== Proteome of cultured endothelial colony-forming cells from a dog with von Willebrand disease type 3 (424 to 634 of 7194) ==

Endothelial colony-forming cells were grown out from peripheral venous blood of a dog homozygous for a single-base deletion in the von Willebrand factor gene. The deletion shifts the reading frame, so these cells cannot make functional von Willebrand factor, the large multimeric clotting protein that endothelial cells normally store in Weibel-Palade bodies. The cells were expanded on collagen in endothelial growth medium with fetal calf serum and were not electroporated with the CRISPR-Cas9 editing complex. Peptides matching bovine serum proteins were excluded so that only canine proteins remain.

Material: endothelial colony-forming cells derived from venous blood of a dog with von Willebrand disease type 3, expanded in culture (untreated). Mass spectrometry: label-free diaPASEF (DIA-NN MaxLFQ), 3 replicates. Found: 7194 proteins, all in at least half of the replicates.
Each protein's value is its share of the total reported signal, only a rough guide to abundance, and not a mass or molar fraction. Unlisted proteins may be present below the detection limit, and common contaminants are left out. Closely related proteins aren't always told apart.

rank	gene	protein_id	description	share (%)
424	LAMP1	A0A8C0PDB7	Lysosome-associated membrane glycoprotein 1	0.047
425	SPTBN1	A0A8C0T149	Spectrin beta chain	0.046
426	CCT3	A0A8C0T730	T-complex protein 1 subunit gamma	0.046
427	GSTP1	A0A8C0S5S6	Glutathione S-transferase	0.046
428	CDKN2B	A0A8I3NR12	Cyclin dependent kinase inhibitor 2B	0.046
429	LOC119881669	A0A8C0MHR5	peptidylprolyl isomerase	0.046
430	A0A8C0QFJ2	A0A8C0QFJ2	Cytoskeleton associated protein 4	0.046
431	ARL8B	A0A8C0MTI6	ADP-ribosylation factor-like protein 8B	0.046
432	PGD	A0A8C0P5E9	6-phosphogluconate dehydrogenase, decarboxylating	0.046
433	RFFL	A0A8C0NRE4	DNA repair protein RAD51 homolog 4	0.046
434	PABPC1	A0A8I3Q1H4	Polyadenylate-binding protein	0.046
435	ARL6IP5	A0A8C0S516	PRA1 family protein	0.046
436	MAP1B	A0A8I3RQP4	Microtubule associated protein 1B	0.045
437	SYNCRIP	A0A8C0QKN2	Synaptotagmin binding cytoplasmic RNA interacting protein	0.045
438	ATP5PO	A0A8C0T488	ATP synthase peripheral stalk subunit OSCP, mitochondrial	0.045
439	PDLIM1	A0A8C0TGW4	PDZ and LIM domain 1	0.045
440	HNRNPUL2	A0A8C0T321	Heterogeneous nuclear ribonucleoprotein U-like protein 2	0.045
441	LOC119874482	A0A8C0NLV9	Splicing factor 3a subunit 3	0.045
442	SYNE1	A0A8I3RNW5	Nesprin-1	0.045
443	LRPPRC	A0A8C0QFD8	Leucine-rich PPR motif-containing protein, mitochondrial	0.045
444	GRAMD1A	A0A8C0M0Q9	GRAM domain containing 1A	0.045
445	REEP5	A0A8P0TR99	Receptor expression-enhancing protein 5	0.045
446	DDOST	A0A8C0MNG3	Dolichyl-diphosphooligosaccharide--protein glycosyltransferase 48 kDa subunit	0.045
447	A0A8C0MW56	A0A8C0MW56	Protein S100-A11	0.045
448	PTMS	A0A8C0Z5X7	Parathymosin	0.044
449	A0A8C0N7C3	A0A8C0N7C3	ATP synthase F(0) complex subunit f, mitochondrial	0.044
450	SEPTIN7	A0A8C0YWP0	Septin	0.044
451	GSTA4	A0A8C0NR48	glutathione transferase	0.044
452	ACADL	A0A8I3NWW7	Long-chain specific acyl-CoA dehydrogenase, mitochondrial	0.044
453	SPTAN1	A0A8I3Q2G6	Spectrin alpha chain, non-erythrocytic 1	0.044
454	TXNDC17	A0A8C0P394	Thioredoxin domain-containing protein 17	0.044
455	ATL3	A0A8C0MPZ3	Atlastin GTPase 3	0.044
456	ILF3	A0A8C0Z167	Interleukin enhancer binding factor 3	0.043
457	RPS27L	A0A8C0P7H3	40S ribosomal protein S27	0.043
458	TMED9	A0A8C0M7W2	Transmembrane p24 trafficking protein 9	0.043
459	RPS20	A0A8C0NWL5	Small ribosomal subunit protein uS10	0.043
460	UCHL5	A0A8I3PKD9	Ubiquitin carboxyl-terminal hydrolase	0.043
461	UAP1	A0A8I3PQU6	UDP-N-acetylhexosamine pyrophosphorylase	0.043
462	PPA1	A0A8C0Q965	inorganic diphosphatase	0.043
463	CDC73	A0A8C0PHV3	Parafibromin	0.043
464	CCT6A	A0A8C0LVR4	Chaperonin containing TCP1 subunit 6A	0.043
465	HEXB	A0A8C0LRJ8	Beta-hexosaminidase subunit beta	0.043
466	ANP32A	A0A8I3S455	Acidic leucine-rich nuclear phosphoprotein 32 family member	0.043
467	CMPK1	A0A8C0RQJ3	UMP-CMP kinase	0.043
468	NAP1L1	A0A8I3N3B5	Nucleosome assembly protein 1 like 1	0.043
469	PHB2	A0A8C0P996	Prohibitin	0.042
470	NME1	A0A8C0NBK1	nucleoside-diphosphate kinase	0.042
471	ITGA9	A0A8I3S700	Integrin alpha-9	0.042
472	PPIL4	A0A8C0SKF2	Peptidyl-prolyl cis-trans isomerase	0.042
473	LOC102155863	A0A8I3MHI7	Nucleoside diphosphate kinase	0.042
474	TCP1	A0A8C0NFB2	T-complex protein 1 subunit alpha	0.042
475	DNAJB4	A0A8C0MRF1	DnaJ heat shock protein family (Hsp40) member B4	0.042
476	PAXBP1	A0A8C0TU43	PAX3 and PAX7 binding protein 1	0.042
477	ENG	A0A8C0N817	Endoglin	0.042
478	AP2A1	A0A8C0LU67	AP-2 complex subunit alpha	0.042
479	PPP1CB	A0A8C0NB89	Serine/threonine-protein phosphatase	0.042
480	KRT8	A0A8C0PN02	Keratin, type II cytoskeletal 8	0.042
481	PIPOX	A0A8C0MVR2	Peroxisomal sarcosine oxidase	0.042
482	HADHA	A0A8C0QB72	Trifunctional enzyme subunit alpha, mitochondrial	0.041
483	P4HA1	A0A8C0PN19	Prolyl 4-hydroxylase subunit alpha-1	0.041
484	METTL9	A0A8C0NNZ3	Methyltransferase 9, His-X-His N1(pi)-histidine	0.041
485	RBM7	A0A8C0Q484	RNA-binding protein 7	0.041
486	RAB7A	A0A8I3P691	Ras-related protein Rab-7a	0.041
487	H1-10	A0A8C0TZ50	H1.10 linker histone	0.041
488	ELAC2	A0A8C0M1X0	Zinc phosphodiesterase ELAC protein 2	0.041
489	ARPC1B	A0A8C0NDL7	Actin-related protein 2/3 complex subunit	0.041
490	ARF5	A0A8I3PW77	ADP-ribosylation factor	0.041
491	CCT5	A0A8C0TIJ9	T-complex protein 1 subunit epsilon	0.041
492	NOL4L	A0A8I3PLG0	Nucleolar protein 4 like	0.041
493	ARHGDIB	A0A8C0TMJ5	Rho GDP dissociation inhibitor beta	0.041
494	PLVAP	A0A8C0P3K7	Plasmalemma vesicle associated protein	0.041
495	LOC100856570	A0A8C0MKC0	Trifunctional purine biosynthetic protein adenosine-3	0.041
496	UBA7	A0A8C0NL23	Ubiquitin-like modifier-activating enzyme 7	0.041
497	RBM3	A0A8C0T898	RNA-binding protein 3	0.041
498	TMED10	A0A8C0RLR6	Transmembrane p24 trafficking protein 10	0.041
499	PSPC1	A0A8C0SVR8	Paraspeckle component 1	0.04
500	PLOD3	A0A8I3MZE0	procollagen-lysine 5-dioxygenase	0.04
501	CD99	A0A8I3PR01	CD99 molecule (Xg blood group)	0.04
502	RAC3	A0A8C0P2V5	small monomeric GTPase	0.04
503	A0A8C0N3T6	A0A8C0N3T6	Multifunctional fusion protein	0.04
504	DBN1	A0A8C0SM70	Drebrin	0.04
505	HADHB	A0A8C0QIR3	Trifunctional enzyme subunit beta, mitochondrial	0.04
506	GLO1	A0A8C0TFS1	Lactoylglutathione lyase	0.04
507	ADIRF	A0A8C0R9M3	Adiposis regulatory factor	0.04
508	PITPNB	A0A8C0TUW0	Phosphatidylinositol transfer protein beta isoform	0.04
509	GLRX	A0A8C0NAE1	Glutaredoxin-1	0.04
510	GDI1	A0A8C0TCN4	Rab GDP dissociation inhibitor	0.039
511	RPL34	A0A5F4D4Q9	Large ribosomal subunit protein eL34	0.039
512	STAM2	A0A8I3RVV8	Signal transducing adaptor molecule 2	0.039
513	KIF5C	A0A8C0TFJ0	Kinesin-like protein	0.039
514	ELAVL1	A0A8I3Q1Z1	ELAV-like protein	0.039
515	CROCC	A0A8C0PYR9	Ciliary rootlet coiled-coil, rootletin	0.039
516	NDUFA10	A0A8C0TG47	NADH dehydrogenase [ubiquinone] 1 alpha subcomplex subunit 10, mitochondrial	0.039
517	ADSS	A0A8C0P3B8	Adenylosuccinate synthetase isozyme 2	0.039
518	ANXA7	A0A8I3MZK7	Annexin	0.039
519	HDLBP	A0A8C0PH12	Vigilin	0.039
520	RPN1	A0A8C0N5P5	Dolichyl-diphosphooligosaccharide--protein glycosyltransferase subunit 1	0.039
521	SUMO2	A0A8C0M7N9	Small ubiquitin like modifier 2	0.039
522	ADGRG1	A0A8C0M077	Adhesion G-protein coupled receptor G1	0.039
523	KARS1	A0A8C0LY80	Lysine--tRNA ligase	0.038
524	CLTA	A0A8C0MHU9	Clathrin light chain	0.038
525	ATP5MG	A0A8C0RV29	ATP synthase F(0) complex subunit g, mitochondrial	0.038
526	USP11	A0A8C0SX61	Ubiquitin-like modifier-activating enzyme 1	0.038
527	A0A8C0Q1M0	A0A8C0Q1M0	ATP synthase F(0) complex subunit e, mitochondrial	0.038
528	EPRS1	A0A8C0SIJ0	Bifunctional glutamate/proline--tRNA ligase	0.038
529	RTN4	A0A8C0T863	Reticulon	0.038
530	CAPN2	A0A8I3NF92	Calpain-2 catalytic subunit	0.038
531	DSTN	A0A8C0PHL7	Destrin, actin depolymerizing factor	0.038
532	LMNB1	A0A8C0PIY3	Lamin-B1	0.038
533	DDX21	A0A8C0NMM2	Nucleolar RNA helicase 2	0.038
534	LOC119876109	A0A8I3MWS4	Vasodilator-stimulated phosphoprotein	0.038
535	ANP32B	A0A8C0T1B7	Acidic leucine-rich nuclear phosphoprotein 32 family member	0.038
536	GNB4	A0A8C0P120	G protein subunit beta 4	0.038
537	CTNNA1	A0A8C0STJ7	Catenin alpha-1	0.038
538	NAPA	A0A8C0MVQ9	NSF attachment protein alpha	0.038
539	LUZP1	A0A8C0PWC2	Leucine zipper protein 1	0.038
540	SAR1A	A0A8C0RJW3	small monomeric GTPase	0.038
541	S100A5	A0A8C0RWW4	Protein S100-A4	0.038
542	CBX1	A0A8C0RAP2	Chromobox 1	0.038
543	ATP1B3	A0A8C0M4W9	Sodium/potassium-transporting ATPase subunit beta	0.037
544	PPP2R1A	A0A8C0PVK3	Protein phosphatase 2 scaffold subunit Aalpha	0.037
545	MTMR6	A0A8I3NVX4	Myotubularin related protein 6	0.037
546	YME1L1	A0A8C0N5B6	ATP-dependent zinc metalloprotease YME1L1	0.037
547	TPP1	A0A8C0NG51	Tripeptidyl-peptidase 1	0.037
548	SSR1	A0A8C0SIJ6	Translocon-associated protein subunit alpha	0.037
549	MCTS1	A0A8C0P1Z0	Malignant T-cell-amplified sequence	0.037
550	LOC119876513	A0A8C0SV37	T-complex protein 1 subunit eta	0.037
551	ECPAS	A0A8C0SHJ8	Proteasome adapter and scaffold protein ECM29	0.037
552	PGRMC1	A0A8C0MYX3	Membrane-associated progesterone receptor component 1	0.037
553	LOC119866711	A0A8C0S2U1	RNA binding motif protein X-linked	0.037
554	GOT2	A0A8C0LW07	Aspartate aminotransferase	0.037
555	MAP1S	A0A8C0S797	Microtubule associated protein 1S	0.037
556	H2AZ1	A0A8C0MLN7	Histone H2A	0.037
557	LPP	A0A8C0Z1M4	LIM domain containing preferred translocation partner in lipoma	0.037
558	UFM1	A0A8I3S9Y2	Ubiquitin-fold modifier 1	0.037
559	C1QBP	A0A8C0PMM9	Complement component 1 Q subcomponent-binding protein, mitochondrial	0.037
560	CCT4	A0A8C0NST9	T-complex protein 1 subunit delta	0.037
561	CLIC4	A0A8C0LWH8	Chloride intracellular channel protein	0.037
562	NACA	A0A8P0PFB6	Nascent polypeptide associated complex subunit alpha	0.037
563	TRAPPC11	A0A8C0NF92	Trafficking protein particle complex subunit 11	0.037
564	SARNP	A0A8C0Q3S7	SAP domain-containing ribonucleoprotein	0.037
565	BNIP2	A0A8C0MY85	BCL2 interacting protein 2	0.037
566	DYNC1H1	A0A8C0S0J3	Cytoplasmic dynein 1 heavy chain 1	0.036
567	DDX39B	A0A8I3NE94	Spliceosome RNA helicase DDX39B	0.036
568	LOC119872230	A0A8C0NL71	ATP synthase subunit b	0.036
569	MATR3	A0A8C0NCH8	Matrin-3	0.036
570	RRBP1	A0A8C0QI80	Ribosome-binding protein 1	0.036
571	ETHE1	A0A8C0MEQ2	Persulfide dioxygenase ETHE1, mitochondrial	0.036
572	ADA	A0A8C0N759	Adenosine deaminase	0.036
573	UBE2L3	A0A8C0PNJ8	E2 ubiquitin-conjugating enzyme	0.036
574	SLC5A2	A0A8C0S479	Transforming growth factor beta 1 induced transcript 1	0.036
575	FUBP1	A0A8C0MQR8	Far upstream element-binding protein 1	0.036
576	RAB18	A0A8C0MYN0	Ras-related protein Rab-18	0.036
577	HSPA4	A0A8C0MZ49	Heat shock 70 kDa protein 4	0.036
578	RPS17	A0A8C0LZY0	Small ribosomal subunit protein eS17	0.036
579	S100A13	A0A8C0NUR4	Protein S100-A13	0.036
580	GARS1	A0A8C0MSY5	Glycine--tRNA ligase	0.036
581	CPNE3	A0A8C0TKP7	Copine-3	0.036
582	RPL38	A0A8I3NY65	Large ribosomal subunit protein eL38	0.035
583	PARVB	A0A8C0SCB6	Sorting and assembly machinery component 50 homolog	0.035
584	RRAS	A0A8C0SVX7	RAS related	0.035
585	RPL35	A0A8C0MCI0	Large ribosomal subunit protein uL29	0.035
586	AHCY	A0A8C0QBX2	Adenosylhomocysteinase	0.035
587	USP5	A0A8I3PWW2	Ubiquitin carboxyl-terminal hydrolase	0.035
588	CAVIN2	A0A8I3P8G2	Caveolae associated protein 2	0.035
589	PALD1	A0A8I3N8D1	Paladin	0.035
590	SLC25A24	A0A8C0PKI0	Mitochondrial adenyl nucleotide antiporter SLC25A24	0.035
591	LOC119865141	A0A8C0NGA6	Non-POU domain-containing octamer-binding protein	0.035
592	A0A8C0TX09	A0A8C0TX09	Annexin	0.035
593	ATP5F1C	A0A8C0LQA1	ATP synthase subunit gamma	0.035
594	PDS5B	A0A8C0PE51	PDS5 cohesin associated factor B	0.035
595	FUS	A0A8C0M391	RNA-binding protein FUS	0.035
596	DDX6	A0A8C0RCL5	Probable ATP-dependent RNA helicase DDX6	0.035
597	SNRPF	A0A8C0PK45	Small nuclear ribonucleoprotein F	0.035
598	CSE1L	A0A8C0S3Y6	Exportin-2	0.035
599	PODXL	A0A8I3P0J7	Podocalyxin	0.035
600	BTAF1	A0A8C0NHA6	B-TFIID TATA-box binding protein associated factor 1	0.035
601	CKAP5	A0A8C0PKG0	Cytoskeleton-associated protein 5	0.035
602	GLB1	A0A8C0PME1	Beta-galactosidase	0.034
603	PPT1	A0A8C0SJ91	Palmitoyl-protein thioesterase 1	0.034
604	U2AF2	A0A8C0LZ00	Splicing factor U2AF subunit	0.034
605	TXNRD1	A0A8C0PE19	Thioredoxin reductase 1, cytoplasmic	0.034
606	PSME3	A0A8C0M1E1	Proteasome activator complex subunit 3	0.034
607	HNRNPL	A0A8C0S671	Heteroous nuclear ribonucleoprotein L	0.034
608	A0A8C0NUI3	A0A8C0NUI3	Eukaryotic translation initiation factor 5B	0.034
609	DCTN2	A0A8C0MPB4	Dynactin subunit 2	0.034
610	SEPTIN9	A0A8I3NSG0	Septin 9	0.034
611	SRSF6	A0A8C0N5E1	Serine and arginine rich splicing factor 6	0.034
612	PRKCSH	A0A8C0NY04	Glucosidase 2 subunit beta	0.034
613	RAB2A	A0A8I3PZ70	RAB2A, member RAS onco family	0.034
614	BUB3	A0A8C0NVB8	Mitotic checkpoint protein BUB3	0.034
615	PDE2A	A0A8C0T5T9	Phosphodiesterase	0.034
616	ABCB6	A0A8C0TSD5	ATP-binding cassette sub-family B member 6	0.034
617	KTN1	A0A8C0PRE2	Kinectin 1	0.034
618	OSTF1	A0A8C0LT95	Osteoclast-stimulating factor 1	0.034
619	UBE2I	A0A8C0NDH8	SUMO-conjugating enzyme UBC9	0.034
620	PHB1	A0A8C0LZX1	Prohibitin	0.034
621	PECAM1	A0A8C0T1M0	Platelet endothelial cell adhesion molecule	0.033
622	GANAB	A0A8I3NM74	Neutral alpha-glucosidase AB	0.033
623	SERPINE1	A0A8C0PBU3	Plasminogen activator inhibitor 1	0.033
624	RFTN1	A0A8C0PC20	Raftlin, lipid raft linker 1	0.033
625	XPO7	A0A8C0Z5T8	Exportin 7	0.033
626	LOC100688858	A0A8I3ML61	RRM domain-containing protein	0.033
627	CORO1C	A0A8C0PIM3	Coronin	0.033
628	ATP5PF	A0A8I3NL18	ATP synthase peripheral stalk subunit F6, mitochondrial	0.033
629	AK2	A0A8C0RKH8	Adenylate kinase 2, mitochondrial	0.033
630	SCP2	A0A8C0M7D8	Sterol carrier protein 2	0.033
631	LOC100686262	A0A8C0SRR6	Serine/threonine-protein kinase RIO2	0.033
632	PPM1F	A0A8C0PJJ6	Protein phosphatase 1F	0.033
633	MTREX	A0A8C0RUP3	Exosome RNA helicase MTR4	0.033
634	SERPINB9	A0A8I3NST3	Serpin B8	0.033